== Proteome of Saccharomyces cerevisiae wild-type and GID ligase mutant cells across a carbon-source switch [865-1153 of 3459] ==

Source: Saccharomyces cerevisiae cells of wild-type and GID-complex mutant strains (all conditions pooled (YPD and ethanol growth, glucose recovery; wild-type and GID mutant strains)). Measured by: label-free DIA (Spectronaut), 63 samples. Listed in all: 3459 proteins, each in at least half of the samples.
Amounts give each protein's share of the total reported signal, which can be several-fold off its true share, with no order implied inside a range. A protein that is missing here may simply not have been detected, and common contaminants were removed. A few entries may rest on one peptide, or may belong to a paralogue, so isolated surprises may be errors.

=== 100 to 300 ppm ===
ADH4 (Alcohol dehydrogenase 4) [P10127]; ADH6 (NADP-dependent alcohol dehydrogenase 6) [Q04894]; ADP1 (Probable ATP-dependent permease) [P25371]; AIM41 (Altered inheritance of mitochondria protein 41, mitochondrial) [Q12032]; ALT1 (Alanine aminotransferase, mitochondrial) [P52893]; AMS1 (Alpha-mannosidase) [P22855]; ARC18 (Actin-related protein 2/3 complex subunit 3) [Q05933]; ASP1 (L-asparaginase 1) [P38986]; ATP10 (Mitochondrial ATPase complex subunit ATP10) [P18496]; ATX1 (Copper chaperone ATX1) [P38636].
AYR1 (NADPH-dependent 1-acyldihydroxyacetone phosphate reductase) [P40471]; BDH1 ((R,R)-butanediol dehydrogenase) [P39714]; CAF20 (Cap-associated protein CAF20) [P12962]; CCT5 (T-complex protein 1 subunit epsilon) [P40413]; CDC28 (Cyclin-dependent kinase 1) [P00546]; CDC33 (Eukaryotic translation initiation factor 4E) [P07260]; CHO1 (CDP-diacylglycerol--serine O-phosphatidyltransferase) [P08456]; CHZ1 (Histone H2A.Z-specific chaperone CHZ1) [P40019]; CIR1 (Probable electron transfer flavoprotein subunit beta) [P42940]; CIT3 (Citrate synthase 3, mitochondrial) [P43635].
CNB1 (Calcineurin subunit B) [P25296]; COX5B (Cytochrome c oxidase subunit 5B, mitochondrial) [P00425]; COY1 (Protein CASP) [P34237]; CRM1 (Exportin-1) [P30822]; CUE3 (RQC trigger complex subunit CUE3) [P53137]; CYC3 (Holocytochrome-c synthase) [P06182]; DCS2 (Inactive diphosphatase DCS2) [Q12123]; DUG2 (Probable di- and tripeptidase DUG2) [P38149]; ELO2 (Fatty acid elongase 2) [P25358]; ERG24 (Delta(14)-sterol reductase ERG24) [P32462].
ERG9 (Squalene synthase ERG9) [P29704]; ERP1 (Protein ERP1) [Q05359]; ERV25 (Endoplasmic reticulum vesicle protein 25) [P54837]; ERV29 (ER-derived vesicles protein ERV29) [P53337]; FAA3 (Long-chain-fatty-acid--CoA ligase 3) [P39002]; FSH1 (Family of serine hydrolases 1) [P38777]; GCD10 (tRNA (adenine(58)-N(1))-methyltransferase non-catalytic subunit TRM6) [P41814]; GDB1 (Glycogen debranching enzyme) [Q06625]; GEA2 (ARF guanine-nucleotide exchange factor 2) [P39993]; GLC3 (1,4-alpha-glucan-branching enzyme) [P32775].
GLR1 (Glutathione reductase) [P41921]; GPT2 (Glycerol-3-phosphate O-acyltransferase 2) [P36148]; GRX4 (Monothiol glutaredoxin-4) [P32642]; GRX5 (Monothiol glutaredoxin-5, mitochondrial) [Q02784]; HFD1 (Fatty aldehyde dehydrogenase HFD1) [Q04458]; HIS5 (Histidinol-phosphate aminotransferase) [P07172]; HIS7 (Imidazole glycerol phosphate synthase hisHF) [P33734]; HNT1 (Adenosine 5'-monophosphoramidase HNT1) [Q04344]; HRP1 (Nuclear polyadenylated RNA-binding protein 4) [Q99383]; HXT3 (Low-affinity glucose transporter HXT3) [P32466].
ICL2 (Mitochondrial 2-methylisocitrate lyase ICL2) [Q12031]; IDI1 (Isopentenyl-diphosphate delta-isomerase) [P15496]; IFA38 (Very-long-chain 3-oxoacyl-CoA reductase) [P38286]; IMP3 (U3 small nucleolar ribonucleoprotein protein IMP3) [P32899]; ISD11 (Protein ISD11) [Q6Q560]; KAP95 (Importin subunit beta-1) [Q06142]; KRI1 (Protein KRI1) [P42846]; LEM3 (Phospholipid-transporting ATPase accessory subunit LEM3) [P42838]; LSM6 (LSM complex subunit LSM6) [Q06406]; LSO2 (Protein LSO2) [Q3E772].
LYS1 (Saccharopine dehydrogenase [NAD(+), L-lysine-forming]) [P38998]; MDY2 (Ubiquitin-like protein MDY2) [Q12285]; MEU1 (S-methyl-5'-thioadenosine phosphorylase) [Q07938]; MIS1 (C-1-tetrahydrofolate synthase, mitochondrial) [P09440]; MIX17 (Mitochondrial intermembrane space cysteine motif-containing protein MIX17) [Q03667]; MMS2 (Ubiquitin-conjugating enzyme variant MMS2) [P53152]; MOD5 (tRNA dimethylallyltransferase) [P07884]; MRPS28 (Small ribosomal subunit protein uS15m) [P21771]; MTC1 (Maintenance of telomere capping protein 1) [P47018]; MYO1 (Myosin-1) [P08964].
NOP10 (H/ACA ribonucleoprotein complex subunit NOP10) [Q6Q547]; NOP2 (25S rRNA (cytosine(2870)-C(5))-methyltransferase) [P40991]; NOP53 (Ribosome biogenesis protein NOP53) [Q12080]; NPA3 (GPN-loop GTPase 1) [P47122]; NUM1 (Nuclear migration protein NUM1) [Q00402]; PCM1 (Phosphoacetylglucosamine mutase) [P38628]; PDX1 (Pyruvate dehydrogenase complex protein X component, mitochondrial) [P16451]; PGA3 (Plasma membrane-associated coenzyme Q6 reductase PGA3) [Q12746]; PNC1 (Nicotinamidase) [P53184]; POM33 (Pore membrane protein of 33 kDa) [Q12164].
PPH21 (Serine/threonine-protein phosphatase PP2A-1 catalytic subunit) [P23594]; PRE3 (Proteasome subunit beta type-1) [P38624]; PRS1 (Ribose-phosphate pyrophosphokinase 1) [P32895]; PRS3 (Ribose-phosphate pyrophosphokinase 3) [P38689]; PRS5 (Ribose-phosphate pyrophosphokinase 5) [Q12265]; PTC3 (Protein phosphatase 2C homolog 3) [P34221]; PUT2 (Delta-1-pyrroline-5-carboxylate dehydrogenase, mitochondrial) [P07275]; PWP1 (Periodic tryptophan protein 1) [P21304]; PYC2 (Pyruvate carboxylase 2) [P32327]; QCR8 (Cytochrome b-c1 complex subunit 8, mitochondrial) [P08525].
RAD23 (UV excision repair protein RAD23) [P32628]; RHO3 (GTP-binding protein RHO3) [Q00245]; RIX7 (Ribosome biogenesis ATPase RIX7) [Q07844]; RLP24 (Ribosome biogenesis protein RLP24) [Q07915]; ROK1 (ATP-dependent RNA helicase ROK1) [P45818]; RPA135 (DNA-directed RNA polymerase I subunit RPA135) [P22138]; RPA49 (DNA-directed RNA polymerase I subunit RPA49) [Q01080]; RPB2 (DNA-directed RNA polymerase II subunit RPB2) [P08518]; RPB4 (DNA-directed RNA polymerase II subunit RPB4) [P20433]; RPC19 (DNA-directed RNA polymerases I and III subunit RPAC2) [P28000].
RPL15B (Large ribosomal subunit protein eL15B) [P54780]; RPN10 (26S proteasome regulatory subunit RPN10) [P38886]; RPN11 (Ubiquitin carboxyl-terminal hydrolase RPN11) [P43588]; RPN13 (26S proteasome regulatory subunit RPN13) [O13563]; RPT4 (26S proteasome subunit RPT4) [P53549]; RRS1 (Regulator of ribosome biosynthesis) [Q08746]; RTG2 (Retrograde regulation protein 2) [P32608]; RVS167 (Reduced viability upon starvation protein 167) [P39743]; SAM4 (Homocysteine S-methyltransferase 2) [Q08985]; SDH3 (Succinate dehydrogenase [ubiquinone] cytochrome b subunit, mitochondrial) [P33421].
SDO1 (Ribosome maturation protein SDO1) [Q07953]; SEC13 (Protein transport protein SEC13) [Q04491]; SEC17 (Alpha-soluble NSF attachment protein) [P32602]; SEC63 (Protein translocation protein SEC63) [P14906]; SHB17 (Sedoheptulose 1,7-bisphosphatase) [P36136]; SHE10 (Outer spore wall assembly protein SHE10) [P53075]; SHP1 (UBX domain-containing protein 1) [P34223]; SPC1 (Signal peptidase complex subunit 1) [P46965]; SPT16 (FACT complex subunit SPT16) [P32558]; SSO1 (Protein SSO1) [P32867].
STO1 (Nuclear cap-binding protein complex subunit 1) [P34160]; SUI1 (Eukaryotic translation initiation factor eIF-1) [P32911]; SUR7 (Protein SUR7) [P54003]; SWP1 (Dolichyl-diphosphooligosaccharide--protein glycosyltransferase subunit SWP1) [Q02795]; TIM17 (Mitochondrial import inner membrane translocase subunit TIM17) [P39515]; TIM9 (Mitochondrial import inner membrane translocase subunit TIM9) [O74700]; TKL2 (Transketolase 2) [P33315]; TMA17 (Translation machinery-associated protein 17) [Q12513]; TMA22 (Translation machinery-associated protein 22) [P47089]; TMA23 (Protein TMA23) [Q03525].
TPD3 (Protein phosphatase PP2A regulatory subunit A) [P31383]; TUM1 (Thiosulfate sulfurtransferase TUM1) [Q08686]; VAC14 (Vacuole morphology and inheritance protein 14) [Q06708]; VAC8 (Vacuolar protein 8) [P39968]; VTC3 (Vacuolar transporter chaperone 3 complex subunit 3) [Q02725]; YBR053C (Uncharacterized protein YBR053C) [P38235]; YIP3 (Prenylated Rab acceptor 1) [P53633]; YJL068C (S-formylglutathione hydrolase) [P40363]; YML131W (Uncharacterized membrane protein YML131W) [Q03102]; YMR196W (Uncharacterized protein YMR196W) [Q04336].
YNR021W (UPF0674 endoplasmic reticulum membrane protein YNR021W) [P53723]; YOR020W-A (Uncharacterized protein YOR020W-A) [Q3E824]; YOR289W (Uncharacterized protein YOR289W) [Q12012]; YPR172W (Pyridoxamine 5'-phosphate oxidase homolog) [Q06608]; YRB1 (Ran-specific GTPase-activating protein 1) [P41920]; YRO2 (Protein YRO2) [P38079].

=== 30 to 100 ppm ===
AIM19 (Altered inheritance of mitochondria protein 19, mitochondrial) [P40502]; AIM2 (Protein AIM2) [P39721]; AIM29 (Altered inheritance rate of mitochondria protein 29) [P36154]; AIM45 (Probable electron transfer flavoprotein subunit alpha, mitochondrial) [Q12480]; AIM7 (Protein AIM7) [Q12156]; ALG9 (Alpha-1,2-mannosyltransferase ALG9) [P53868]; APE4 (Aspartyl aminopeptidase 4) [P38821]; ATG26 (Sterol 3-beta-glucosyltransferase) [Q06321]; ATG27 (Autophagy-related protein 27) [P46989]; ATG42 (Vacuolar serine-type carboxypeptidase ATG42) [P38109]; CAC2 (Chromatin assembly factor 1 subunit B) [Q04199]; CAT8 (Regulatory protein CAT8) [P39113]; CCW14 (Covalently-linked cell wall protein 14) [O13547]; CDC10 (Cell division control protein 10) [P25342]; CDC12 (Cell division control protein 12) [P32468]; CDC3 (Cell division control protein 3) [P32457]; CHA1 (Catabolic L-serine/threonine dehydratase) [P25379]; COX14 (Cytochrome c oxidase assembly protein COX14) [P39103]; CPR5 (Peptidyl-prolyl cis-trans isomerase D) [P35176]; CRN1 (Coronin-like protein) [Q06440]; CYB5 (Cytochrome b5) [P40312]; DBP3 (ATP-dependent RNA helicase DBP3) [P20447]; DDI1 (DNA damage-inducible protein 1) [P40087].
EMC5 (ER membrane protein complex subunit 5) [P40540]; EMG1 (Ribosomal RNA small subunit methyltransferase NEP1) [Q06287]; ENT3 (Epsin-3) [P47160]; ERG11 (Lanosterol 14-alpha demethylase CYP51) [P10614]; ERG26 (Sterol-4-alpha-carboxylate 3-dehydrogenase ERG26, decarboxylating) [P53199]; FET3 (Iron transport multicopper oxidase FET3) [P38993]; FMP45 (SUR7 family protein FMP45) [Q07651]; FMP52 (Protein FMP52, mitochondrial) [P40008]; FYV4 (Small ribosomal subunit protein mS41) [P38783]; GCD6 (Translation initiation factor eIF2B subunit epsilon) [P32501]; GCS1 (ADP-ribosylation factor GTPase-activating protein GCS1) [P35197]; GCY1 (Glycerol 2-dehydrogenase (NADP(+))) [P14065]; GET4 (Golgi to ER traffic protein 4) [Q12125]; GGA2 (ADP-ribosylation factor-binding protein GGA2) [P38817]; GIM5 (Prefoldin subunit 5) [Q04493]; GIS2 (Zinc finger protein GIS2) [P53849]; GLO3 (ADP-ribosylation factor GTPase-activating protein GLO3) [P38682]; GNA1 (Glucosamine 6-phosphate N-acetyltransferase) [P43577]; GPD2 (Glycerol-3-phosphate dehydrogenase [NAD(+)] 2, mitochondrial) [P41911]; GPI16 (GPI transamidase component GPI16) [P38875]; HAM1 (Inosine triphosphate pyrophosphatase) [P47119]; HOG1 (Mitogen-activated protein kinase HOG1) [P32485]; HSP31 (Glutathione-independent glyoxalase HSP31) [Q04432].
LCP5 (U3 small nucleolar ribonucleoprotein protein LCP5) [P40079]; LHP1 (La protein homolog) [P33399]; LOC1 (60S ribosomal subunit assembly/export protein LOC1) [P43586]; LSM7 (LSM complex subunit LSM7) [P53905]; LTV1 (Protein LTV1) [P34078]; MAP2 (Methionine aminopeptidase 2) [P38174]; MAS1 (Mitochondrial-processing peptidase subunit beta) [P10507]; MCA1 (Metacaspase-1) [Q08601]; MEF1 (Elongation factor G, mitochondrial) [P25039]; MIC19 (MICOS complex subunit MIC19) [P43594]; MNN9 (Mannan polymerase complexes subunit MNN9) [P39107]; MRPL32 (Large ribosomal subunit protein bL32m) [P25348]; MSY1 (Tyrosine--tRNA ligase, mitochondrial) [P48527]; MTD1 (Methylenetetrahydrofolate dehydrogenase [NAD(+)]) [Q02046]; NAB2 (Nuclear polyadenylated RNA-binding protein NAB2) [P32505]; NAT1 (N-terminal acetyltransferase A complex subunit NAT1) [P12945]; NCL1 (Multisite-specific tRNA:(cytosine-C(5))-methyltransferase) [P38205]; NFS1 (Cysteine desulfurase, mitochondrial) [P25374]; NMA1 (Nicotinamide/nicotinic acid mononucleotide adenylyltransferase 1) [Q06178]; NNR1 (NAD(P)H-hydrate epimerase) [P40165]; NOC4 (Nucleolar complex protein 4) [Q06512]; NOG1 (Nucleolar GTP-binding protein 1) [Q02892]; NOP7 (Pescadillo homolog) [P53261].
NUP2 (Nucleoporin NUP2) [P32499]; ORM1 (Protein ORM1) [P53224]; OSH7 (Oxysterol-binding protein homolog 7) [P38755]; PCC1 (EKC/KEOPS complex subunit PCC1) [Q3E833]; PEX19 (Peroxisomal membrane protein import receptor PEX19) [Q07418]; PFD1 (Prefoldin subunit 1) [P46988]; PIN3 ([PSI+] inducibility protein 3) [Q06449]; PLB1 (Lysophospholipase 1) [P39105]; PLB2 (Lysophospholipase 2) [Q03674]; PNO1 (Pre-rRNA-processing protein PNO1) [Q99216]; PNP1 (Purine nucleoside phosphorylase) [Q05788]; PRD1 (Saccharolysin) [P25375]; PRE2 (Proteasome subunit beta type-5) [P30656]; PRP43 (Pre-mRNA-splicing factor ATP-dependent RNA helicase PRP43) [P53131]; PSG1 (PMA1 stabilization in the Golgi protein 1) [P36081]; PUF6 (Pumilio homology domain family member 6) [Q04373]; PUP1 (Proteasome subunit beta type-2) [P25043]; PUP3 (Proteasome subunit beta type-3) [P25451]; QRI1 (UDP-N-acetylglucosamine pyrophosphorylase) [P43123]; RBG1 (Ribosome-interacting GTPase 1) [P39729]; RDI1 (Rho GDP-dissociation inhibitor) [Q12434]; RDL2 (Thiosulfate sulfurtransferase RDL2, mitochondrial) [Q08742]; RIB5 (Riboflavin synthase) [P38145].
RLP7 (Ribosome biogenesis protein RLP7) [P40693]; RNR1 (Ribonucleoside-diphosphate reductase large chain 1) [P21524]; RPA34 (DNA-directed RNA polymerase I subunit RPA34) [P47006]; RPA43 (DNA-directed RNA polymerase I subunit RPA43) [P46669]; RPC10 (DNA-directed RNA polymerases I, II, and III subunit RPABC4) [P40422]; RPD3 (Histone deacetylase RPD3) [P32561]; RPO21 (DNA-directed RNA polymerase II subunit RPB1) [P04050]; RPO26 (DNA-directed RNA polymerases I, II, and III subunit RPABC2) [P20435]; RPS10B (Small ribosomal subunit protein eS10B) [P46784]; RRB1 (Ribosome assembly protein RRB1) [Q04225]; RSM19 (Small ribosomal subunit protein uS19m) [P53733]; RSP5 (E3 ubiquitin-protein ligase RSP5) [P39940]; RTN2 (Reticulon-like protein 2) [Q12443]; RTT10 (tRNA (34-2'-O)-methyltransferase regulator RTT10) [Q08924]; SAC1 (Phosphatidylinositol-3-phosphatase SAC1) [P32368]; SEC28 (Coatomer subunit epsilon) [P40509]; SEC8 (Exocyst complex component SEC8) [P32855]; SER3 (D-3-phosphoglycerate dehydrogenase 1) [P40054]; SMD1 (Small nuclear ribonucleoprotein Sm D1) [Q02260]; SNX3 (Sorting nexin-3) [Q08826]; SPT6 (Transcription elongation factor SPT6) [P23615]; SSP120 (Protein SSP120) [P39931]; STR2 (Cystathionine gamma-synthase) [P47164].
SYP1 (Suppressor of yeast profilin deletion) [P25623]; TAF14 (Transcription initiation factor TFIID subunit 14) [P35189]; TCB1 (Tricalbin-1) [Q12466]; TIM10 (Mitochondrial import inner membrane translocase subunit TIM10) [P87108]; TIM50 (Mitochondrial import inner membrane translocase subunit TIM50) [Q02776]; TMA108 (Protein TMA108) [P40462]; TOH1 (Probable circularly permuted 1,3-beta-glucanase YJL171C) [P46992]; TOM71 (Protein TOM71) [P38825]; TOS1 (Probable circularly permuted 1,3-beta-glucanase TOS1) [P38288]; TPO3 (Polyamine transporter 3) [Q06451]; TY1B-LR3 (Transposon Ty1-LR3 Gag-Pol polyprotein) [P0C2I6]; UBC7 (Ubiquitin-conjugating enzyme E2 7) [Q02159]; URA8 (CTP synthase 2) [P38627]; UTH1 (Probable secreted beta-glucosidase UTH1) [P36135]; UTR2 (Congo red hypersensitive protein 2) [P32623]; VMA3 (V-type proton ATPase subunit c) [P25515]; VMA9 (V-type proton ATPase subunit e) [Q3E7B6]; VMS1 (tRNA endonuclease VMS1) [Q04311]; YBR056W (Uncharacterized glycosyl hydrolase YBR056W) [P38081]; YER156C (MYG1 protein YER156C) [P40093]; YFH1 (Frataxin homolog, mitochondrial) [Q07540]; YGR266W (Uncharacterized protein YGR266W) [P53326]; YIP4 (Protein YIP4) [P53093].
YKE2 (Prefoldin subunit 6) [P52553]; YKL033W-A (Probable pseudouridine-5'-phosphatase YKL033W-A) [Q86ZR7]; YPD1 (Phosphorelay intermediate protein YPD1) [Q07688]; YPR098C (Uncharacterized mitochondrial outer membrane protein YPR098C) [Q06089]; YSA1 (ADP-ribose pyrophosphatase) [Q01976].